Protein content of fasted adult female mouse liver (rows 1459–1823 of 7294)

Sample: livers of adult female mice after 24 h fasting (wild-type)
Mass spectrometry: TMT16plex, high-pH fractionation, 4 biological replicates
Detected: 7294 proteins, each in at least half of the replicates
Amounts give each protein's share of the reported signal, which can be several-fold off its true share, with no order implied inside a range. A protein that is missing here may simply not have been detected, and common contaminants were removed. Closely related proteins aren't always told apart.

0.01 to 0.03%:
Abcf3, ATP-binding cassette sub-family F member 3
Abhd11, sn-1-specific diacylglycerol lipase ABHD11
Acnat1, Acyl-coenzyme A amino acid N-acyltransferase 1
Acot4, Peroxisomal succinyl-coenzyme A thioesterase
Acp6, Lysophosphatidic acid phosphatase type 6
Acsl4, Long-chain-fatty-acid--CoA ligase 4
Afg3l1, Mitochondrial inner membrane m-AAA protease component AFG3L1
Aimp1, Aminoacyl tRNA synthase complex-interacting multifunctional protein 1
Aimp2, Aminoacyl tRNA synthase complex-interacting multifunctional protein 2
Ak4, Adenylate kinase 4, mitochondrial
Akap1, A-kinase anchor protein 1, mitochondrial
Akap9, A-kinase anchor protein 9
Akr1b1, Aldo-keto reductase family 1 member B1
Als2, Alsin
Ambp, Protein AMBP
Ank3, Ankyrin-3
Anp32a, Acidic leucine-rich nuclear phosphoprotein 32 family member A
Anxa1, Annexin A1
Anxa3, Annexin A3
Apip, Methylthioribulose-1-phosphate dehydratase
Arf5, ADP-ribosylation factor 5
Arfgef1, Brefeldin A-inhibited guanine nucleotide-exchange protein 1
Arfip1, Arfaptin-1
Arvcf, Splicing regulator ARVCF
Asgr1, Asialoglycoprotein receptor 1
Aspg, 60 kDa lysophospholipase
Atp2b1, Plasma membrane calcium-transporting ATPase 1
Atp5me, ATP synthase F(0) complex subunit e, mitochondrial
Atp5mf, ATP synthase F(0) complex subunit f, mitochondrial
Atp5mg, ATP synthase F(0) complex subunit g, mitochondrial
Atp6v0a1, V-type proton ATPase 116 kDa subunit a 1
Bag5, BAG family molecular chaperone regulator 5
Bche, Cholinesterase
Bclaf1, Bcl-2-associated transcription factor 1
Bin1, Myc box-dependent-interacting protein 1
Blvra, Biliverdin reductase A
Bpnt1, 3'(2'),5'-bisphosphate nucleotidase 1
C1qbp, Complement component 1 Q subcomponent-binding protein, mitochondrial
C2cd2, C2 domain-containing protein 2
Casp8, Caspase-8
Ccar1, Cell division cycle and apoptosis regulator protein 1
Cd1d1/Cd1d2, Antigen-presenting glycoprotein CD1d1
Cd2ap, CD2-associated protein
Cd38, ADP-ribosyl cyclase/cyclic ADP-ribose hydrolase 1
Cdc73, Parafibromin
Cdh1, Cadherin-1
Cdh2, Cadherin-2
Ces2c, Acylcarnitine hydrolase
Ckb, Creatine kinase B-type
Clpb, Mitochondrial disaggregase
Clptm1, Putative lipid scramblase CLPTM1
Clta, Clathrin light chain A
Cmpk2, UMP-CMP kinase 2, mitochondrial
Cnpy2, Protein canopy homolog 2
Col6a2, Collagen alpha-2(VI) chain
Cope, Coatomer subunit epsilon
Copg2, Coatomer subunit gamma-2
Cops3, COP9 signalosome complex subunit 3
Coq6, Ubiquinone biosynthesis monooxygenase COQ6, mitochondrial
Coq9, Ubiquinone biosynthesis protein COQ9, mitochondrial
Creld2, Protein disulfide isomerase Creld2
Cryl1, Lambda-crystallin homolog
Cryzl2, Quinone oxidoreductase-like protein 2
Csk, Tyrosine-protein kinase CSK
Csnk2a1, Casein kinase II subunit alpha
Csrp3, Cysteine and glycine-rich protein 3
Cstb, Cystatin-B
Ctbp1, C-terminal-binding protein 1
Ctsc, Dipeptidyl peptidase 1
Cyb5b, Cytochrome b5 type B
Cyp2a4, Cytochrome P450 2A4
Cyp2c37, Cytochrome P450 2C37
Cyp3a16, Cytochrome P450 3A16
Cyp4v2, Cytochrome P450 4V2
Dcps, m7GpppX diphosphatase
Ddx42, ATP-dependent RNA helicase DDX42
Dek, Protein DEK
Denr, Density-regulated protein
Deptor, DEP domain-containing mTOR-interacting protein
Dhcr24, Delta(24)-sterol reductase
Dhx30, ATP-dependent RNA helicase DHX30
Dhx36, ATP-dependent DNA/RNA helicase DHX36
Diaph2, Protein diaphanous homolog 2
Dnajc11, DnaJ homolog subfamily C member 11
Dpp7, Dipeptidyl peptidase 2
Dync1i2, Cytoplasmic dynein 1 intermediate chain 2
Dync1li1, Cytoplasmic dynein 1 light intermediate chain 1
Dysf, Dysferlin
Ecm1, Extracellular matrix protein 1
Ecsit, Evolutionarily conserved signaling intermediate in Toll pathway, mitochondrial
Efhd2, EF-hand domain-containing protein D2
Eif3f, Eukaryotic translation initiation factor 3 subunit F
Eif3g, Eukaryotic translation initiation factor 3 subunit G
Eif3j1/Eif3j2, Eukaryotic translation initiation factor 3 subunit J-A
Eif3m, Eukaryotic translation initiation factor 3 subunit M
Emilin1, EMILIN-1
Etnk2, Ethanolamine kinase 2
Exoc4, Exocyst complex component 4
Exoc7, Exocyst complex component 7
F5, Coagulation factor V
Fam136a, Protein FAM136A
Fdps, Farnesyl pyrophosphate synthase
Fkbp2, Peptidyl-prolyl cis-trans isomerase FKBP2
Fkbp3, Peptidyl-prolyl cis-trans isomerase FKBP3
Flot1, Flotillin-1
Fxr1, RNA-binding protein FXR1
Gbp2, Guanylate-binding protein 2
Gbp6, Guanylate-binding protein 6
Gbp7, Guanylate-binding protein 7
Gcc2, GRIP and coiled-coil domain-containing protein 2
Gch1, GTP cyclohydrolase 1
Gfm2, Ribosome-releasing factor 2, mitochondrial
Gfpt1, Glutamine--fructose-6-phosphate aminotransferase [isomerizing] 1
Ggcx, Vitamin K-dependent gamma-carboxylase
Gigyf2, GRB10-interacting GYF protein 2
Glyr1, Cytokine-like nuclear factor N-PAC
Gnpda1, Glucosamine-6-phosphate deaminase 1
Golga5, Golgin subfamily A member 5
Gpcpd1, Glycerophosphocholine phosphodiesterase GPCPD1
Gpd1l, Glycerol-3-phosphate dehydrogenase 1-like protein
Gripap1, GRIP1-associated protein 1
Grpel1, GrpE protein homolog 1, mitochondrial
Gsta4, Glutathione S-transferase A4
Gstm4, Glutathione S-transferase Mu 4
Gstm5, Glutathione S-transferase Mu 5
Gstp1, Glutathione S-transferase P 1
H1-2, Histone H1.2
Hacd3, Very-long-chain (3R)-3-hydroxyacyl-CoA dehydratase 3
Hdhd3, Haloacid dehalogenase-like hydrolase domain-containing protein 3
Hdhd5, Haloacid dehalogenase-like hydrolase domain-containing 5
Heatr5b, HEAT repeat-containing protein 5B
Herc4, Probable E3 ubiquitin-protein ligase HERC4
Hexb, Beta-hexosaminidase subunit beta
Hgs, Hepatocyte growth factor-regulated tyrosine kinase substrate
Hip1r, Huntingtin-interacting protein 1-related protein
Hist2h2aa1, Histone H2A type 2-A
Hm13, Signal peptide peptidase
Hnrnpa0, Heterogeneous nuclear ribonucleoprotein A0
Hsd3b3/Hsd3b6, 3 beta-hydroxysteroid dehydrogenase/Delta 5-->4-isomerase type 3
Htt, Huntingtin
Idh3g, Isocitrate dehydrogenase [NAD] subunit gamma 1, mitochondrial
Idi1, Isopentenyl-diphosphate Delta-isomerase 1
Ido2, Indoleamine 2,3-dioxygenase 2
Ifi204, Interferon-activable protein 204
Ifit1, Antiviral innate immune response effector IFIT1
Ighg2c, Ig gamma-2A chain C region secreted form
Igtp, Immunity-related GTPase family M protein 3
Ilf2, Interleukin enhancer-binding factor 2
Impdh2, Inosine-5'-monophosphate dehydrogenase 2
Irgm1, Immunity-related GTPase family M protein 1
Itpa, Inosine triphosphate pyrophosphatase
Iyd, Iodotyrosine deiodinase 1
Kank2, KN motif and ankyrin repeat domain-containing protein 2
Keg1, Glycine N-acyltransferase-like protein Keg1
Kif1b, Kinesin-like protein KIF1B
Klc4, Kinesin light chain 4
Kpna1, Importin subunit alpha-5
Krt19, Keratin, type I cytoskeletal 19
L3hypdh, Trans-L-3-hydroxyproline dehydratase
Lama5, Laminin subunit alpha-5
Lamb2, Laminin subunit beta-2
Larp4, La-related protein 4
Lbr, Delta(14)-sterol reductase LBR
Lgals3bp, Galectin-3-binding protein
Lman2, Vesicular integral-membrane protein VIP36
Lrpap1, Alpha-2-macroglobulin receptor-associated protein
Lrrc47, Leucine-rich repeat-containing protein 47
Ltn1, E3 ubiquitin-protein ligase listerin
Luc7l2, Putative RNA-binding protein Luc7-like 2
Lyn, Tyrosine-protein kinase Lyn
Man2b2, Epididymis-specific alpha-mannosidase
Manba, Beta-mannosidase
Memo1, Protein MEMO1
Metap2, Methionine aminopeptidase 2
Mfn2, Mitofusin-2
Mlec, Malectin
Mmab, Corrinoid adenosyltransferase MMAB
Mospd2, Motile sperm domain-containing protein 2
Mpc1, Mitochondrial pyruvate carrier 1
Mpi, Mannose-6-phosphate isomerase
Mpp1, 55 kDa erythrocyte membrane protein
Mrpl1, Large ribosomal subunit protein uL1m
Mrps27, Small ribosomal subunit protein mS27
Mrps5, Small ribosomal subunit protein uS5m
Mtm1, Myotubularin
Mug2, Murinoglobulin-2
Myg1, MYG1 exonuclease
Myo1e, Unconventional myosin-Ie
Naa25, N-alpha-acetyltransferase 25, NatB auxiliary subunit
Naglu, Alpha-N-acetylglucosaminidase
Nans, N-acetylneuraminate-9-phosphate synthase
Nap1l1, Nucleosome assembly protein 1-like 1
Nap1l4, Nucleosome assembly protein 1-like 4
Napa, Alpha-soluble NSF attachment protein
Nat8f2, N-acetyltransferase family 8 member 2
Ncln, BOS complex subunit NCLN
Ndufa12, NADH dehydrogenase [ubiquinone] 1 alpha subcomplex subunit 12
Ndufaf2, NADH dehydrogenase [ubiquinone] 1 alpha subcomplex assembly factor 2
Ndufb3, NADH dehydrogenase [ubiquinone] 1 beta subcomplex subunit 3
Ndufb9, NADH dehydrogenase [ubiquinone] 1 beta subcomplex subunit 9
Ndufs7, NADH dehydrogenase [ubiquinone] iron-sulfur protein 7, mitochondrial
Ndufv2, NADH dehydrogenase [ubiquinone] flavoprotein 2, mitochondrial
Ndufv3, NADH:ubiquinone oxidoreductase core subunit V3
Nlrx1, NLR family member X1
Npepl1, Probable aminopeptidase NPEPL1
Nsdhl, Sterol-4-alpha-carboxylate 3-dehydrogenase, decarboxylating
Nsun2, RNA cytosine C(5)-methyltransferase NSUN2
Nt5c3a, Cytosolic 5'-nucleotidase 3A
Nub1, NEDD8 ultimate buster 1
Nup133, Nuclear pore complex protein Nup133
Nup155, Nuclear pore complex protein Nup155
Ogt, UDP-N-acetylglucosamine--peptide N-acetylglucosaminyltransferase 110 kDa subunit
Osbpl1a, Oxysterol-binding protein-related protein 1
Osbpl8, Oxysterol-binding protein-related protein 8
Oxr1, Oxidation resistance protein 1
Pabpc4, Polyadenylate-binding protein
Pafah1b1, Platelet-activating factor acetylhydrolase IB subunit beta
Pak2, Serine/threonine-protein kinase PAK 2
Palld, Palladin
Palmd, Palmdelphin
Pals2, Protein PALS2
Parp14, Protein mono-ADP-ribosyltransferase PARP14
Pbld1, Phenazine biosynthesis-like domain-containing protein 1
Pcmt1, Protein-L-isoaspartate(D-aspartate) O-methyltransferase
Pcyt1a, Choline-phosphate cytidylyltransferase A
Pdhx, Pyruvate dehydrogenase protein X component, mitochondrial
Pdk2, [Pyruvate dehydrogenase (acetyl-transferring)] kinase isozyme 2, mitochondrial
Pdlim1, PDZ and LIM domain protein 1
Pex1, Peroxisomal ATPase PEX1
Pex11a, Peroxisomal membrane protein 11A
Pex19, Peroxisomal biogenesis factor 19
Pex6, Peroxisomal ATPase PEX6
Pik3c2a, Phosphatidylinositol 4-phosphate 3-kinase C2 domain-containing subunit alpha
Plbd1, Phospholipase B-like 1
Plekha6, Pleckstrin homology domain-containing family A member 6
Pnn, Pinin
Pnpla8, Calcium-independent phospholipase A2-gamma
Polr2b, DNA-directed RNA polymerase II subunit RPB2
Ppat, Amidophosphoribosyltransferase
Ppcs, Phosphopantothenate--cysteine ligase
Ppp1r12a, Protein phosphatase 1 regulatory subunit 12A
Ppp2r2a, Serine/threonine-protein phosphatase 2A 55 kDa regulatory subunit B alpha isoform
Ppp2r5d, Serine/threonine-protein phosphatase 2A 56 kDa regulatory subunit
Ppp4r3a, Serine/threonine-protein phosphatase 4 regulatory subunit 3A
Ppp6r1, Serine/threonine-protein phosphatase 6 regulatory subunit 1
Preb, Guanine nucleotide-exchange factor SEC12
Prkaa2, 5'-AMP-activated protein kinase catalytic subunit alpha-2
Prkar1a, cAMP-dependent protein kinase type I-alpha regulatory subunit
Prmt1, Protein arginine N-methyltransferase 1
Prpf19, Pre-mRNA-processing factor 19
Prps2, Ribose-phosphate pyrophosphokinase 2
Prpsap1, Phosphoribosyl pyrophosphate synthase-associated protein 1
Prrc1, Protein PRRC1
Prrc2a, Protein PRRC2A
Psip1, PC4 and SFRS1-interacting protein
Psmd5, 26S proteasome non-ATPase regulatory subunit 5
Psme4, Proteasome activator complex subunit 4
Ptms, Parathymosin
Rab10, Ras-related protein Rab-10
Rab11b, Ras-related protein Rab-11B
Rab3gap2, Rab3 GTPase-activating protein non-catalytic subunit
Rabep1, Rab GTPase-binding effector protein 1
Rabggta, Geranylgeranyl transferase type-2 subunit alpha
Rabggtb, Geranylgeranyl transferase type-2 subunit beta
Rbbp9, Serine hydrolase RBBP9
Rbm25, RNA-binding protein 25
Rcn1, Reticulocalbin-1
Rdh16f2, Cis-retinol/3alpha hydroxysterol short-chain dehydrogenase-like protein
Rock2, Rho-associated protein kinase 2
Rpl21, Large ribosomal subunit protein eL21
Rpl26, Large ribosomal subunit protein uL24
Rpl29, Large ribosomal subunit protein eL29
Rpl32, Large ribosomal subunit protein eL32
Rpl34, Large ribosomal subunit protein eL34
Rpl7, Large ribosomal subunit protein uL30
Rps15, Small ribosomal subunit protein uS19
Rps15a, Small ribosomal subunit protein uS8
Rps17, Small ribosomal subunit protein eS17
Rps20, Small ribosomal subunit protein uS10
Rtn4, Reticulon-4
Rufy1, RUN and FYVE domain-containing protein 1
Ruvbl1, RuvB-like 1
Sae1, SUMO-activating enzyme subunit 1
Sart1, U4/U6.U5 tri-snRNP-associated protein 1
Sec22b, Vesicle-trafficking protein SEC22b
Sec23b, Protein transport protein Sec23B
Sec62, Translocation protein SEC62
Serpina3n, Serine protease inhibitor A3N
Serpinf2, Alpha-2-antiplasmin
Serping1, Plasma protease C1 inhibitor
Set, Protein SET
Sf1, Splicing factor 1
Skic2, Superkiller complex protein 2
Skp1, S-phase kinase-associated protein 1
Slc16a1, Monocarboxylate transporter 1
Slc25a25, Mitochondrial adenyl nucleotide antiporter SLC25A25
Slc25a45, Solute carrier family 25 member 45
Slmap, Sarcolemmal membrane-associated protein
Sltm, SAFB-like transcription modulator
Snrpd2, Small nuclear ribonucleoprotein Sm D2
Snx1, Sorting nexin-1
Snx6, Sorting nexin-6
Snx9, Sorting nexin-9
Soat2, Sterol O-acyltransferase 2
Spg7, Mitochondrial inner membrane m-AAA protease component paraplegin
Spryd4, SPRY domain-containing protein 4
Srrm1, Serine/arginine repetitive matrix protein 1
Srsf3, Serine/arginine-rich splicing factor 3
Ssrp1, FACT complex subunit SSRP1
Stag2, Cohesin subunit SA-2
Stard5, StAR-related lipid transfer protein 5
Stat2, Signal transducer and activator of transcription 2
Stbd1, Starch-binding domain-containing protein 1
Stim1, Stromal interaction molecule 1
Stoml2, Stomatin-like protein 2, mitochondrial
Stxbp3, Syntaxin-binding protein 3
Sun2, SUN domain-containing protein 2
Syne2, Nesprin-2
Tagln2, Transgelin-2
Tbc1d15, TBC1 domain family member 15
Tbca, Tubulin-specific chaperone A
Tbcel, Tubulin-specific chaperone cofactor E-like protein
Tbl2, Transducin beta-like protein 2
Tcea1, Transcription elongation factor A protein 1
Tfg, TFG protein
Tfr2, Transferrin receptor protein 2
Thoc2, THO complex subunit 2
Thop1, Thimet oligopeptidase
Timm10, Mitochondrial import inner membrane translocase subunit Tim10
Timm13, Mitochondrial import inner membrane translocase subunit Tim13
Tm9sf3, Transmembrane 9 superfamily member 3
Tmed10, Transmembrane emp24 domain-containing protein 10
Tmed2, Transmembrane emp24 domain-containing protein 2
Tmed9, Transmembrane emp24 domain-containing protein 9
Tmem30a, Cell cycle control protein 50A
Tmt1a, Methyltransferase like 7A1
Tnpo1, Transportin-1
Tpmt, Thiopurine S-methyltransferase
Trappc11, Trafficking protein particle complex subunit 11
Trim25, E3 ubiquitin/ISG15 ligase TRIM25
Trip12, E3 ubiquitin-protein ligase TRIP12
Tsn, Translin
Ttc39c, Tetratricopeptide repeat protein 39C
Ttr, Transthyretin
Tymp, Thymidine phosphorylase
U2af2, Splicing factor U2AF 65 kDa subunit
U2surp, U2 snRNP-associated SURP motif-containing protein
Uba6, Ubiquitin-like modifier-activating enzyme 6
Ubap2l, Ubiquitin-associated protein 2-like
Ube2v2, Ubiquitin-conjugating enzyme E2 variant 2
Ube4b, Ubiquitin conjugation factor E4 B
Uchl5, Ubiquitin carboxyl-terminal hydrolase isozyme L5
Usp15, Ubiquitin carboxyl-terminal hydrolase 15
Usp19, Ubiquitin carboxyl-terminal hydrolase 19
Usp39, Ubiquitin carboxyl-terminal hydrolase 39
Vdac3, Non-selective voltage-gated ion channel VDAC3
Vps13d, Vacuolar protein sorting 13D
Washc4, WASH complex subunit 4
Wdr11, WD repeat-containing protein 11
Xrcc5, X-ray repair cross-complementing protein 5
Xrn2, 5'-3' exoribonuclease 2
Ykt6, Synaptobrevin homolog YKT6
Zc3h15, Zinc finger CCCH domain-containing protein 15
Znf638, Zinc finger protein 638
Zzef1, Zinc finger ZZ-type and EF-hand domain-containing protein 1